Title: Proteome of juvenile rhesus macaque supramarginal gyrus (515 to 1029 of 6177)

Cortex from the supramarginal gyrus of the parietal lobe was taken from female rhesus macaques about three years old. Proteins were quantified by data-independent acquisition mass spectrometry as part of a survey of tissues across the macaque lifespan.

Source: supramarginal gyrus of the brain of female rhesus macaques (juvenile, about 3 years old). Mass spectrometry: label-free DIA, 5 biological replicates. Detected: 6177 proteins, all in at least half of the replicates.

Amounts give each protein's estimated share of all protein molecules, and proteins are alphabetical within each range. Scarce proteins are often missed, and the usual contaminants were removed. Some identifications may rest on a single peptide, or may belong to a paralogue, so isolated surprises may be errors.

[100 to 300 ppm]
- A0A1D5Q0B2
- A0A1D5Q150
- A0A1D5Q182
- A0A1D5Q209
- A0A1D5Q361
- A0A1D5Q3F3
- A0A1D5Q3F5
- A0A1D5Q3S8
- A0A1D5Q4L3
- A0A1D5Q5K4
- A0A1D5Q5N4
- A0A1D5Q6M3
- A0A1D5Q9J1
- A0A1D5QAV8
- A0A1D5QB83
- A0A1D5QBV0
- A0A1D5QC08
- A0A1D5QDQ9
- A0A1D5QEH5
- A0A1D5QEL7
- A0A1D5QFD3
- A0A1D5QFR7
- A0A1D5QGA7
- A0A1D5QGP4
- A0A1D5QJC4
- A0A1D5QL29
- A0A1D5QLC1
- A0A1D5QNS3
- A0A1D5QPV3
- A0A1D5QRL3
- A0A1D5QS02
- A0A1D5QTR5
- A0A1D5QV29
- A0A1D5QVT4
- A0A1D5QWN7
- A0A1D5QX99
- A0A1D5QY56
- A0A1D5QYM6
- A0A1D5R005
- A0A1D5R054
- A0A1D5R070
- A0A1D5R071
- A0A1D5R084
- A0A1D5R1M9 – S-phase kinase-associated protein 1
- A0A1D5R456
- A0A1D5R7T7
- A0A1D5R8D1
- A0A1D5R8E2
- A0A1D5RA11
- A0A1D5RB34
- A0A1D5RBE4
- A0A1D5RBF7
- A0A1D5RBX9
- A0A1D5RDY2
- A0A1D5RFE4
- A0A1D5RFW2
- A0A1D5RJF7
- A0A1D5RK31
- A0A1D5RL27
- A0A1D5RL49
- AARS – Alanine--tRNA ligase [H9YX87]
- ABHD10 – Palmitoyl-protein thioesterase ABHD10, mitochondrial [H9F4F9]
- ABI1 – Abl interactor 1 [F7C4B0]
- ABI2 – Abl interactor 2 [A0A1D5QAQ1]
- ACLY – ATP-citrate synthase [A0A1D5QVG7]
- ACTN4 – Alpha-actinin-4 [H9G071]
- ACTR1A – Actin related protein 1A [A0A1D5RHA9]
- ACTR2 – Actin-related protein 2 [I2CYF0]
- ACTR3 – Actin-related protein 3 [H9FNE9]
- ACTR3B – Actin related protein 3B [F7H2T8]
- ADD2 – Adducin 2 [F7CGX1]
- ADD3 – Gamma-adducin isoform b [H9EUT6]
- ADH5 – S-(hydroxymethyl)glutathione dehydrogenase [A0A1D5Q1R6]
- AHCY – Adenosylhomocysteinase [H9ES33]
- AKR1B1 – aldose reductase [G7MME8]
- AKR1B10 – Aldo-keto reductase family 1 member B10 [H9Z1Q8]
- ALDH6A1 – Methylmalonate-semialdehyde/malonate-semialdehyde dehydrogenase [acylating], mitochondrial [F7E2B9]
- AP3B2 – AP-3 complex subunit beta [F6Y1H5]
- APMAP – Adipocyte plasma membrane-associated protein [G7N355]
- APOA1 – Apolipoprotein A-I [F7FQM7]
- APOA1BP – NAD(P)H-hydrate epimerase [H9EWP4]
- ARF5 – ADP-ribosylation factor [H9ENQ3]
- ARFGAP1 – ADP-ribosylation factor GTPase-activating protein 1 [A0A1D5QWF4]
- ARL6IP5 – PRA1 family protein [F7FCU0]
- ARL8A – ADP-ribosylation factor-like protein 8A [H9Z596]
- ARPC2 – Arp2/3 complex 34 kDa subunit [A0A1D5RJ31]
- ARPC5L – Actin-related protein 2/3 complex subunit 5 [H9G0A9]
- ATL1 – Atlastin-1 [F6X4P5]
- ATP2B3 – Calcium-transporting ATPase [F7ADX4]
- ATP2B4 – Calcium-transporting ATPase [F7HU61]
- ATP5PF – ATP synthase peripheral stalk subunit F6, mitochondrial [A0A1D5QZG5]
- ATP6V1C1 – V-type proton ATPase subunit C [F6QMH5]
- AUH – AU RNA binding methylglutaconyl-CoA hydratase [F7APJ9]
- BLVRB – Flavin reductase (NADPH) [G7NLH4]
- C1QBP – Complement component 1 Q subcomponent-binding protein, mitochondrial [F7HPK9]
- CACNA2D1 – Voltage-dependent calcium channel subunit alpha-2/delta-1 [H9F8U9]
- CACYBP – Calcyclin-binding protein [F7FP94]
- CADM4 – Cell adhesion molecule 4 [F6Q7Q5]
- CADPS – Calcium dependent secretion activator [A0A1D5Q8K9]
- CALB1 – Calbindin [G7MZQ9]
- CAMK2B – calcium/calmodulin-dependent protein kinase [F6PJW4]
- CAMK2D – calcium/calmodulin-dependent protein kinase [F6UGY3]
- CAMK2G – calcium/calmodulin-dependent protein kinase [F7FD81]
- CCT2 – T-complex protein 1 subunit beta [F7GQC0]
- CCT4 – T-complex protein 1 subunit delta [A0A1D5R5Z4]
- CCT5 – T-complex protein 1 subunit epsilon [A0A1D5Q8I4]
- CCT7 – T-complex protein 1 subunit eta [F7FK98]
- CDH13 – Cadherin-13 [A0A1D5QWS5]
- CFL2 – Cofilin-2 [G7MXF7]
- CHMP4A – Transmembrane 9 superfamily member [F7EHH2]
- CLTCL1 – Clathrin heavy chain [A0A1D5RG48]
- CLU – Clusterin [F6S885]
- CNDP1 – Cytosolic non-specific dipeptidase [F7EW08]
- CNTNAP1 – Contactin associated protein 1 [F7B7T3]
- CNTNAP2 – Contactin associated protein 2 [F6QIU9]
- COL4A3 – Collagen type IV alpha 3 chain [F6ZKG7]
- COTL1 – Coactosin-like protein [F7F1L7]
- COX7C – Cytochrome c oxidase subunit 7C, mitochondrial [A0A1D5QG74]
- COX8A – Cytochrome c oxidase subunit 8 [F6T9S8]
- CPNE5 – Copine-5 [F6TSZ3]
- CPNE6 – Copine-6 [A0A1D5QDU4]
- CRIP2 – Cysteine-rich protein 2 [H9FQ52]
- CTNNB1 – Catenin beta-1 [F7GNE4]
- CTNND2 – Catenin delta-2 [H9F9Q8]
- CYB5B – Cytochrome b5 type B [A0A1D5QJT8]
- DBI – Acyl-CoA-binding protein [A0A1D5QD17]
- DBN1 – Drebrin [F6WFE7]
- DCTN1 – Dynactin subunit 1 [A0A1D5R4E5]
- DDX1 – ATP-dependent RNA helicase [A0A1D5R5R5]
- DDX17 – RNA helicase [F6R2W4]
- DECR1 – 2,4-dienoyl-CoA reductase [(3E)-enoyl-CoA-producing], mitochondrial [A0A1D5RBX4]
- DGKA – Diacylglycerol kinase [F6ZHF9]
- DHX9 – ATP-dependent RNA helicase A [F6W5Y4]
- DIRAS2 – DIRAS family GTPase 2 [F7EK27]
- DMXL2 – Dmx like 2 [F6RS18]
- DNAJA2 – DnaJ homolog subfamily A member 2 [G7NP88]
- DNAJC10 – DnaJ homolog subfamily C member 10 [A0A1D5Q0W8]
- DNAJC6 – Auxilin [F7GWW6]
- DPYSL5 – Dihydropyrimidinase-related protein 5 [F6XU97]
- DUSP3 – Dual specificity protein phosphatase [F7C5I2]
- DYNLRB1 – Dynein light chain roadblock [F7B1L6]
- ECI1 – Enoyl-CoA delta isomerase 1, mitochondrial [F6QGV0]
- EGK_00189 – phosphopyruvate hydratase [G7MGS1]
- EGK_00637 – Phosphopantothenate--cysteine ligase [G7MGC6]
- EGK_02585 – Signal-regulatory protein beta-1 [G7N2R8]
- EGK_03108 – NADH dehydrogenase [ubiquinone] 1 alpha subcomplex subunit 6 [G7N433]
- EGK_04259 – Cytochrome c oxidase subunit [G7N5T5]
- EGK_04990 – Protein phosphatase 1 regulatory subunit 7 [G7N9D7]
- EGK_05014 – Low molecular weight phosphotyrosine protein phosphatase [G7NB71]
- EGK_05158 – Probable proton-coupled zinc antiporter SLC30A3 [G7N9N3]
- EGK_06100 – Scaffold-attachment factor A2 [G7NCS8]
- EGK_06285 – Mitochondrial carrier homolog 2 [G7NDF0]
- EGK_07498 – Endoplasmic reticulum resident protein 44 [G7NEX7]
- EGK_08613 – Carbonic anhydrase [G7NI02]
- EGK_09938 – Endophilin-A2 [G7NLX0]
- EGK_10595 – ADF-H domain-containing protein [G7NNK6]
- EGK_11518 – MARVEL domain-containing protein [G7MKY6]
- EGK_12095 – Serotransferrin [G7MJR4]
- EGK_12173 – Dynein light intermediate chain [G7MK02]
- EGK_13264 – Carbonyl reductase (NADPH) [G7MMT6]
- EGK_13297 – Synaptojanin-1 [G7MN18]
- EGK_14701 – RNA helicase [G7MRH9]
- EGK_14778 – Small ribosomal subunit protein uS13 [G7MRP7]
- EGK_17229 – Calnexin [G7MUJ0]
- EGK_18389 – Acylphosphatase [G7MYU3]
- EGK_18824 – Glutathione reductase [G7N0U3]
- EGK_19720 – calcium/calmodulin-dependent protein kinase [G7N250]
- EGK_20021 – ADP-ribosylation factor-like protein 3 [G7N112]
- EGK_21311 – Thymosin beta-4 [G8F1J7]
- EHD1 – EH domain-containing protein 1 [A0A1D5Q525]
- EIF4A2 – RNA helicase [H9F8B7]
- EIF4H – Eukaryotic translation initiation factor 4H [F7HNN0]
- ELAVL4 – ELAV-like protein [A0A1D5Q626]
- EMX1 – Empty spiracles homeobox 1 [F7AFG5]
- ENSA – Alpha-endosulfine [A0A1D5QWW1]
- EPB41L2 – Erythrocyte membrane protein band 4.1 like 2 [A0A1D5RD25]
- ERICH3 – Quinone oxidoreductase [F7GRD2]
- ETFA – Electron transfer flavoprotein subunit alpha [F7GP40]
- F6PU89
- F6QN95
- F6RL33 – Ig-like domain-containing protein
- F6SEH5
- F6SVG0
- F6T9P0
- F6UFR3
- F6VS17
- F6W271
- F6W4Z5
- F6WPP9
- F6XR95
- F6Y7M3
- F6ZLR4
- F7BA07
- F7BSH9
- F7C7H6
- F7DV12
- F7EU16
- F7F1P8
- F7F8K7
- F7G7E5
- F7GNS6
- F7GU34
- F7HAK4
- F7HCD8
- F7HE56
- F7HJ40
- F7HKR1
- F7HMJ1
- F7HS46
- F7HS59 – Uncharacterized protein
- FABP5 – Fatty acid binding protein 5 [F6YIY5]
- FAHD2A – Fumarylacetoacetate hydrolase domain containing 2A [H9FV51]
- FAM114A1 – Family with sequence similarity 114 member A1 [F7GKZ3]
- FARSB – Phenylalanine--tRNA ligase beta subunit [H9ESI1]
- FASN – Fatty acid synthase [F6PYE7]
- FAU – FAU ubiquitin like and ribosomal protein S30 fusion [F6ZWF5]
- FH – Fumarate hydratase, mitochondrial [F6VWV9]
- FKBP2 – peptidylprolyl isomerase [A0A1D5QSN2]
- FLOT1 – Flotillin [G7MRG3]
- FXYD6 – FXYD domain-containing ion transport regulator [I0FSP6]
- G7MS39
- G7MTQ3
- GABRA1 – Gamma-aminobutyric acid receptor subunit alpha-1 [F6VPP3]
- GARS1 – Glycine--tRNA ligase [H9FSS9]
- GCN1 – 60S acidic ribosomal protein P0 [F7HRN7]
- GDAP1 – Ganglioside-induced differentiation-associated protein 1 [F6X699]
- GET3 – Guided entry of tail-anchored proteins factor 3, ATPase [A0A1D5QW63]
- GIT1 – ARF GTPase-activating protein GIT1 isoform 1 [H9FTD4]
- GLRX – Glutaredoxin-1 [F7GJV9]
- GLS2 – glutaminase [A0A1D5R0A7]
- GNAQ – Guanine nucleotide-binding protein subunit alpha [H9FT55]
- GNAZ – Guanine nucleotide-binding protein G(z) subunit alpha [F7GJC8]
- GNB5 – Guanine nucleotide-binding protein subunit beta-5 [F7H6T7]
- GNG7 – Guanine nucleotide-binding protein subunit gamma [F7BB02]
- GNL1 – Guanine nucleotide-binding protein-like 1 [G7MRF1]
- GPD2 – Glycerol-3-phosphate dehydrogenase [A0A1D5RJ98]
- GPHN – Gephyrin [H9FNK4]
- GPR37L1 – Endothelin B receptor-like protein 2 [F6TEF3]
- GPX4 – Glutathione peroxidase [A0A1D5Q3A0]
- GRB2 – Growth factor receptor-bound protein 2 [G7NGP6]
- GRIA2 – Glutamate receptor [I2CUD1]
- GSTM1 – Glutathione S-transferase [H9Z843]
- GSTM2 – Glutathione S-transferase [A0A023JBX5]
- GSTM3 – Glutathione S-transferase [F7H5D7]
- GSTO1 – Glutathione S-transferase omega [F6SPY0]
- H2AZ1 – Histone H2A [F7GXJ5]
- H9FRU4
- H9H2N4
- HACD3 – Very-long-chain (3R)-3-hydroxyacyl-CoA dehydratase [A0A1D5QW53]
- HADH – Hydroxyacyl-coenzyme A dehydrogenase, mitochondrial [F7DIX8]
- HDHD2 – Haloacid dehalogenase-like hydrolase domain-containing protein 2 [H9EV26]
- HEBP1 – Heme-binding protein 1 [F6UQB6]
- HEPACAM – Hepatic and glial cell adhesion molecule [H9ERB4]
- HNRNPA0 – Heterogeneous nuclear ribonucleoprotein A0 [F7HKT8]
- HNRNPA1 – Heterogeneous nuclear ribonucleoprotein A1 isoform b [F7HT55]
- HNRNPDL – Heterogeneous nuclear ribonucleoprotein D-like [H9ESS0]
- HNRNPH3 – Heterogeneous nuclear ribonucleoprotein H3 isoform a [F6Y030]
- HNRNPL – Heteroous nuclear ribonucleoprotein L [F7AN89]
- HNRNPM – Heterogeneous nuclear ribonucleoprotein M [F6ZI22]
- HOMER2 – Homer scaffold protein 2 [A0A1D5RL65]
- HPCAL1 – Hippocalcin-like protein 1 [F6ZAW8]
- HRAS – small monomeric GTPase [F7F5K9]
- HRSP12 – 2-iminobutanoate/2-iminopropanoate deaminase [H9FNK5]
- HSPA4 – Heat shock 70 kDa protein 4 [A0A1D5QUV8]
- HSPA4L – Heat shock 70 kDa protein 4L [H9FRE5]
- HSPA5 – Endoplasmic reticulum chaperone BIP [F7C3R1]
- HSPH1 – Heat shock protein 105 kDa [F6Y7D1]
- I2CTI4
- I2CYD2
- IARS2 – Isoleucine--tRNA ligase, mitochondrial [F7CVI4]
- IDH3B – Isocitrate dehydrogenase [NAD] subunit, mitochondrial [F6URF2]
- IMPA1 – Inositol-1-monophosphatase [A0A1D5R7P5]
- KCNAB2 – Voltage-gated potassium channel subunit beta-2 [H9Z2J9]
- KHSRP – Far upstream element-binding protein 2 [H9FCF0]
- L1CAM – Neural cell adhesion molecule L1 [F7FEV5]
- LANCL2 – LanC-like protein 2 [F6Q9A7]
- LAP3 – Cytosol aminopeptidase [F6TQJ2]
- LMNB2 – Lamin-B2 [F6R7X5]
- LOC106996346 – Small ribosomal subunit protein uS2 [F6U6B5]
- LOC720791 – Ribonuclease inhibitor [F7CA88]
- LRPPRC – Leucine-rich PPR motif-containing protein, mitochondrial [H9FNG0]
- LYNX1 – Ly-6/neurotoxin-like protein 1 [P0DP62]
- MAOA – Amine oxidase [F7D3I3]
- MARC2 – Mitochondrial amidoxime reducing component 2 [F6SCU0]
- MATR3 – Matrin-3 [F7CYK2]
- ME3 – Malic enzyme [H9FP20]
- MGST3 – Glutathione S-transferase 3, mitochondrial [F7B1G5]
- MOBP – Myelin associated oligodendrocyte basic protein [F7HM64]
- MYH10 – Myosin-10 [F7HRA5]
- MYH11 – Myosin-11 [A0A1D5R6W0]
- MYH9 – Myosin-9 [A0A1D5R5P8]
- MYL12A – Myosin light chain 12B [F6RFU8]
- MYLK2 – Myosin light chain kinase 2, skeletal/cardiac muscle [F6SXZ6]
- MYO5A – Unconventional myosin-Va [A0A1D5Q1J3]
- NCEH1 – Neutral cholesterol ester hydrolase 1 [F6PMM4]
- NCL – Nucleolin [H9H3Z4]
- ND3 – NADH-ubiquinone oxidoreductase chain 3 [A0A088CEX5]
- ND5 – NADH-ubiquinone oxidoreductase chain 5 [A0A088CFX4]
- NDRG4 – Protein NDRG4 [A0A1D5QAP4]
- NDUFA11 – NADH dehydrogenase [ubiquinone] 1 alpha subcomplex subunit 11 [H9EXV7]
- NDUFA12 – NADH dehydrogenase [ubiquinone] 1 alpha subcomplex subunit 12 [A0A1D5R6K9]
- NDUFB3 – NADH dehydrogenase [ubiquinone] 1 beta subcomplex subunit 3 [F6VFX1]
- NDUFB4 – NADH dehydrogenase [ubiquinone] 1 beta subcomplex subunit 4 [F7GV51]
- NDUFB5 – NADH dehydrogenase [ubiquinone] 1 beta subcomplex subunit 5, mitochondrial [F6ZQ85]
- NDUFB6 – NADH dehydrogenase [ubiquinone] 1 beta subcomplex subunit 6 [A0A1D5QZD6]
- NDUFB7 – NADH dehydrogenase [ubiquinone] 1 beta subcomplex subunit 7 [F7E420]
- NDUFB8 – NADH dehydrogenase [ubiquinone] 1 beta subcomplex subunit 8, mitochondrial [H9F2F5]
- NEGR1 – Neuronal growth regulator 1 [A0A1D5RFS5]
- NONO – Non-POU domain-containing octamer-binding protein [G7NRV6]
- NPTX1 – Neuronal pentraxin-1 [F7BPE4]
- NUTF2 – Nuclear transport factor 2 [H9EQR2]
- OAT – Ornithine aminotransferase [F7BGE6]
- OPA1 – Dynamin-like GTPase OPA1, mitochondrial [A0A1D5QJA5]
- OTUB1 – Ubiquitin thioesterase OTUB1 [H9FBH2]
- OXR1 – Oxidation resistance protein 1 [G7MZX8]
- P4HB – Protein disulfide-isomerase [H9FV20]
- PADI2 – Protein-arginine deiminase [G7MH55]
- PAFAH1B3 – Platelet-activating factor acetylhydrolase IB subunit alpha1 [F7GVZ1]
- PALS2 – MAGUK p55 subfamily member 6 [F7CCP1]
- PCBD1 – Pterin-4-alpha-carbinolamine dehydratase [A0A1D5RCE3]
- PCP4L1 – Purkinje cell protein 4-like protein 1 [H9FYP4]
- PDCD6IP – Programmed cell death 6-interacting protein [H9Z3W8]
- PDXK – Pyridoxal kinase [H9EWM2]
- PDXP – Chronophin [H9ZBG9]
- PGM1 – Phosphoglucomutase 1 [F7G9Y1]
- PGM2L1 – Glucose 1,6-bisphosphate synthase [F7HRY0]
- PHGDH – D-3-phosphoglycerate dehydrogenase [F7DRL6]
- PIN1 – Peptidyl-prolyl cis-trans isomerase [I2CYP4]
- PLD3 – 5'-3' exonuclease PLD3 [F6W2K4]
- PLPP3 – Phospholipid phosphatase 3 [F6WFB2]
- PLXNA4 – Plexin-A4 [F7BXM1]
- PPA1 – Inorganic pyrophosphatase [H9EP38]
- PPIB – Peptidyl-prolyl cis-trans isomerase [F7HFK5]
- PPP1CA – Serine/threonine-protein phosphatase [F7GWK7]
- PPP5C – Serine/threonine-protein phosphatase [F6XI05]
- PRAF2 – PRA1 family protein [G7NR88]
- PREP – Prolyl endopeptidase [F6ZLE6]
- PRKACB – cAMP-dependent protein kinase [A0A1D5Q2Z5]
- PRKAR2B – Protein kinase cAMP-dependent type II regulatory subunit beta [F6Q503]
- PRKCB – Protein kinase C [H9FX30]
- PRXL2A – Peroxiredoxin-like 2A [H9Z3J8]
- PSD3 – PH and SEC7 domain-containing protein 3 isoform b [F6PKT2]
- PSMA1 – Proteasome subunit alpha type [F6XNK5]
- PSMA4 – Proteasome subunit alpha type [A0A1D5QLV9]
- PURB – Purine rich element binding protein B [I2CY42]
- RAB10 – small monomeric GTPase [G7N9K6]
- RAB2A – small monomeric GTPase [H9EMC7]
- RAB3D – Ras-related protein Rab-3 [A0A1D5R9N2]
- RAD23B – UV excision repair protein RAD23 [H9YX93]
- RALA – small monomeric GTPase [F7GPM1]
- RALB – small monomeric GTPase [A0A1D5R129]
- RAP1B – small monomeric GTPase [A0A1D5QWX3]
- RAP1GDS1 – Rap1 GTPase-GDP dissociation stimulator 1 [I2CVW3]
- RAP2A – Ras-related protein Rap-2 [F7GCR4]
- RAP2B – Ras-related protein Rap-2 [H9EUA4]
- RBM45 – RNA-binding protein 45 [F6UTG6]
- REEP5 – Receptor expression-enhancing protein [F6VJ89]
- RPGRIP1L – Protein fantom [F7CWK9]
- RPL12 – Large ribosomal subunit protein uL11 [F7AD35]
- RPL29 – 60S ribosomal protein L29 [F6QGB0]
- RPLP2 – Large ribosomal subunit protein P2 [F7BM66]
- RPN1 – Dolichyl-diphosphooligosaccharide--protein glycosyltransferase subunit 1 [F7HFE5]
- RPS13 – Small ribosomal subunit protein uS15 [F6Y9M4]
- RPS16 – Small ribosomal subunit protein uS9 [F6T928]
- RPS3 – Small ribosomal subunit protein uS3 [F7A782]
- RPS8 – 40S ribosomal protein S8 [F7DV33]
- S100B – Protein S100 [F7ANQ9]
- SAMM50 – SAMM50 sorting and assembly machinery component [A0A1D5R0W5]
- SCAI – Protein SCAI [A0A1D5Q8V0]
- SDHB – Succinate dehydrogenase [ubiquinone] iron-sulfur subunit, mitochondrial [A0A1D5QLV3]
- SELENBP1 – Methanethiol oxidase [H9FCH1]
- SEPTIN9 – Septin 9 [G7NGZ3]
- SFPQ – Splicing factor proline and glutamine rich [F6SSM0]
- SH3GL3 – SH3 domain containing GRB2 like 3, endophilin A3 [F7GFI7]
- SLC25A13 – Electrogenic aspartate/glutamate antiporter SLC25A13, mitochondrial [A0A1D5QP46]
- SLC2A3 – Solute carrier family 2, facilitated glucose transporter member 3 [F7GQZ6]
- SLC4A10 – Anion exchange protein [F7FN49]
- SLC4A4 – Anion exchange protein [F7FRL9]
- SLC6A1 – Transporter [F6WVM8]
- SNTA1 – Alpha-1-syntrophin [H9FYU3]
- SNX3 – Sorting nexin-3 [F6W8H1]
- SRCIN1 – SRC kinase signaling inhibitor 1 [F7AKJ3]
- SRSF1 – Serine/arginine-rich splicing factor 1 [F6R520]
- SRSF7 – Serine and arginine rich splicing factor 7 [F7GQT0]
- SSBP1 – Single-stranded DNA-binding protein, mitochondrial [A0A1D5QD86]
- ST13 – ST13 Hsp70 interacting protein [F6T7N7]
- STIP1 – Stress-induced-phosphoprotein 1 [H9FP55]
- STX7 – Syntaxin-7 [F7ATP9]
- SYN3 – Synapsin III [F7HFD1]
- SYNGAP1 – Ras GTPase-activating protein SynGAP [I2CYX4]
- TALDO1 – Transaldolase [F6QDW4]
- TCP1 – T-complex protein 1 subunit alpha [F6T4X7]
- TIMM9 – Mitochondrial import inner membrane translocase subunit [F6VUA9]
- TIPRL – TIP41-like protein [H9ENJ3]
- TOMM70 – Mitochondrial import receptor subunit TOM70 [F7GGN2]
- TPD52 – Tumor protein D52 [F6Z4R8]
- TPM1 – Tropomyosin 1 [F7GV63]
- TPM2 – Tropomyosin 2 [F7GSX6]
- TPT1 – Translationally-controlled tumor protein [A0A1D5R125]
- TSC22D1 – TSC22 domain family protein 1 [H9ZEV3]
- TTYH1 – Protein tweety homolog [F7H3G4]
- UBE2M – NEDD8-conjugating enzyme UBC12 [F6Z6D4]
- UGP2 – UTP--glucose-1-phosphate uridylyltransferase [A0A1D5Q169]
- USMG5 – Up-regulated during skeletal muscle growth protein 5 [F7FIY7]
- USP5 – Ubiquitin carboxyl-terminal hydrolase [F7CT78]
- VAPB – VAMP associated protein B and C [F7ATW4]
- VMA21 – Vacuolar ATPase assembly integral membrane protein VMA21 [F7FG76]
- VPS35 – Vacuolar protein sorting-associated protein 35 [A0A1D5QC07]
- WASF1 – Wiskott-Aldrich syndrome protein family member [G7MQW9]
- WDR7 – WD repeat-containing protein 7 [G7NKR6]

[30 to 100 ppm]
- A0A1D5Q2C4
- A0A1D5Q3W5
- A0A1D5QGI9
- A0A1D5QMG1
- A0A1D5QST3
- A0A1D5QYR0
- A0A1D5R044
- A0A1D5R5M1
- ACBD7 – Acyl-CoA-binding domain-containing protein 7 [A0A1D5QHH2]
- ACOT13 – Acyl-coenzyme A thioesterase 13 [F6PMY5]
- ADAM22 – Disintegrin and metalloproteinase domain-containing protein 22 isoform 2 preproprotein [H9F833]
- AGAP3 – ArfGAP with GTPase domain, ankyrin repeat and PH domain 3 [A0A1D5QGG8]
- ALDH1A1 – aldehyde dehydrogenase (NAD(+)) [F6YY71]
- ALDH7A1 – Alpha-aminoadipic semialdehyde dehydrogenase [H9FV16]
- ANKS1B – Ankyrin repeat and sterile alpha motif domain containing 1B [F6YRP8]
- AQP4 – Aquaporin-4 [A0A1D5RFU8]
- ARHGEF2 – Rho guanine nucleotide exchange factor 2 [F7BYT9]
- ATP5MJ – ATP synthase membrane subunit j [F7CEF1]
- ATP6AP2 – Renin receptor [A0A1D5QQG2]
- BCAP31 – B-cell receptor-associated protein [F7ESN9]
- BLVRA – Biliverdin reductase A [F7H4J1]
- BTK – Mitochondrial import inner membrane translocase subunit [F7BGN5]
- CASKIN1 – Caskin-1 [F6QHA2]
- CDK17 – cyclin-dependent kinase [F7ATI3]
- CHMP4B – Charged multivesicular body protein 4B [H9FPW6]
- CMAS – N-acylneuraminate cytidylyltransferase [F7H7Q2]
- CNKSR2 – Connector enhancer of kinase suppressor of Ras 2 [F6QK80]
- CORO2B – Coronin [A0A1D5QB73]
- CRK – Adapter molecule crk [H9FQ57]
- CTNNA2 – Catenin alpha-2 [F7A9R5]
- DARS1 – Aspartate--tRNA ligase, cytoplasmic [G7NB00]
- DBNL – Drebrin-like protein [H9FTE0]
- DCTN3 – Dynactin subunit 3 [F7HC42]
- DCX – Doublecortin [A0A1D5QRD9]
- DDB1 – DNA damage-binding protein 1 [F7HN48]
- DPPA4 – Developmental pluripotency associated 4 [F6X051]
- EGK_03077 – E3 ubiquitin-protein ligase RBX1 [G7N3Y0]
- EGK_04412 – Kinesin motor domain-containing protein [G7N819]
- EGK_10515 – Tubulin-folding cofactor B [G7NMT4]
- EGK_13027 – Synaptic vesicle membrane protein VAT-1-like protein-like protein [G7NR42]
- EGK_19091 – Carbonic anhydrase [G7MZP3]
- EGK_21465 – Large ribosomal subunit protein eL33 [G8F175]
- ELAVL1 – ELAV-like protein [F7HS28]
- ELOA – Large ribosomal subunit protein uL5 [A0A1D5Q6E7]
- EPN1 – Epsin 1 [A0A1D5RGX9]
- ERP29 – Endoplasmic reticulum resident protein 29 [F6QVU7]
- F6QDA6
- F6R5H2
- F6RVK6
- F6S3E9
- F6S4I0
- F6SCE9
- F6TSQ5
- F6V489
- F6ZCC4
- F7CYP9
- F7EJW4 – NADH dehydrogenase [ubiquinone] iron-sulfur protein 5
- F7G304
- FARSA – Phenylalanine--tRNA ligase alpha subunit [A0A1D5Q1V6]
- FBXO2 – F-box protein 2 [F7BAL8]
- FIS1 – Claudin [F7CD22]
- FYN – Tyrosine-protein kinase [F6PKK7]
- G7MS41
- G7NA88
- GABARAPL2 – Gamma-aminobutyric acid receptor-associated protein-like 2 [F6W1M5]
- GMFB – Glia maturation factor [H9FT52]
- GPD1L – Glycerol-3-phosphate dehydrogenase [NAD(+)] [H9ET42]
- GPRIN1 – G protein regulated inducer of neurite outgrowth 1 [F6Z5B6]
- GSK3B – Glycogen synthase kinase-3 beta [H9EPM1]
- HCK – Tyrosine-protein kinase [F7H8A7]
- HGS – Hepatocyte growth factor-regulated tyrosine kinase substrate [F7EWU7]
- IGSF21 – Immunoglobulin superfamily member 21 [F7FP76]
- KANSL1L – KAT8 regulatory NSL complex subunit 1 like [F7B1F5]
- KIF2A – Kinesin-like protein [A0A1D5QCA7]
- KPNB1 – Importin subunit beta-1 [H9EP23]
- LETM1 – Mitochondrial proton/calcium exchanger protein [A0A1D5QZE9]
- LGALSL – Galectin [F6QMT0]
- LIN7C – Protein lin-7 homolog [F7DL15]
- MACROH2A1 – MacroH2A.1 histone [F7BA25]
- MAP3K3 – mitogen-activated protein kinase kinase kinase [A0A1D5QJ66]
- MAT2A – S-adenosylmethionine synthase [H9FUH5]
- MPP2 – MAGUK p55 scaffold protein 2 [A0A1D5Q5W1]
- MTPN – Myotrophin [F7H568]
- NACA – Nascent polypeptide associated complex subunit alpha [A0A1D5QEZ4]
- NAP1L4 – Nucleosome assembly protein 1 like 4 [A0A1D5R076]
- NASP – Nuclear autoantigenic sperm protein [F7F508]
- NCS1 – Neuronal calcium sensor 1 [H9ELY0]
- NHERF1 – Na(+)/H(+) exchange regulatory cofactor NHE-RF1 [F6TPX1]
- PEA15 – Astrocytic phosphoprotein PEA-15 [G7ME67]
- PGRMC2 – Membrane-associated progesterone receptor component 2 [H9F5N4]
- PITHD1 – PITH domain-containing protein 1 [F7CKL5]
- PSMB4 – Proteasome subunit beta [F7H4P3]
- RAB4A – Ras-related protein Rab-4 [F7F8R4]
- SCN2A – Sodium voltage-gated channel alpha subunit 2 [A0A1D5QCV1]
- SFXN5 – Sidoreflexin [A0A1D5R390]
- SLC25A10 – Mitochondrial dicarboxylate carrier [F7H0R4]
- SLC32A1 – Vesicular inhibitory amino acid transporter [F7E8A5]
- SLC6A17 – Transporter [G7MIF5]
- SPTBN2 – Spectrin beta chain [F6W8M4]
- SVIP – Small VCP interacting protein [H9ENV2]
- SYT2 – Synaptotagmin [F6XQZ0]
- TFAM – Transcription factor A, mitochondrial [F7FXP0]
- TIMM13 – Mitochondrial import inner membrane translocase subunit [F6R7Z6]
- UBE2K – Ubiquitin-conjugating enzyme E2 K [F6UEX6]
- XRCC6 – X-ray repair cross-complementing protein 6 [H9ET71]